**Homo sapiens A0A5C2GMJ4 – IG c340_heavy_IGHV3-15_IGHD3-9_IGHJ3**

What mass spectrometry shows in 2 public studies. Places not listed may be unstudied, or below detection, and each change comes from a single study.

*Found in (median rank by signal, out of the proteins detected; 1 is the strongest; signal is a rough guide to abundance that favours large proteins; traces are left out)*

  thrombus: no. 140 of 2300 (1 study)
  breast: no. 1900 of 7300 (1 study)

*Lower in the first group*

  triple-negative breast tumor vs matched adjacent non-tumor tissue [surgically resected breast tissue from patients with triple-negative breast cancer]: 3.9-fold (n=9)